Mesenteric estrogen-dependent adipogenesis protein (MEDAG) in Homo sapiens [Q5VYS4]

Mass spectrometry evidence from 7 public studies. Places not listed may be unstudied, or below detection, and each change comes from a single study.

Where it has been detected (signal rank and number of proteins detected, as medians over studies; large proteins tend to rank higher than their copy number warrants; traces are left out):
synovial membrane [no. 2700 of 7000 (1 study)]
DKFZ-BT66 cells [no. 2800 of 5700 (1 study)]
cultured adipocytes [no. 2900 of 6000 (1 study)]
hepatic stellate cells [no. 4000 of 6400 (1 study)]
articular chondrocytes [no. 4500 of 7200 (1 study)]

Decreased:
human induced pluripotent stem cells 201B7 vs human dermal fibroblasts HDF1388 in culture | iPSC 201B7 vs parental dermal fibroblasts | quantified only in Fibroblasts (n=3)

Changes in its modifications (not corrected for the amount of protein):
S16 phosphorylation (Q5VYS4): human cardiac myocytes (HCM) in culture | 10% serum (10 min) vs untreated | 3.5-fold higher (n=4)
S264 phosphorylation (Q5VYS4): human cardiac myocytes (HCM) in culture | 10% serum (10 min) vs untreated | 1.8-fold lower (n=4)
S274 phosphorylation (Q5VYS4): human cardiac myocytes (HCM) in culture | 10% serum (10 min) vs untreated | 1.5-fold higher (n=4)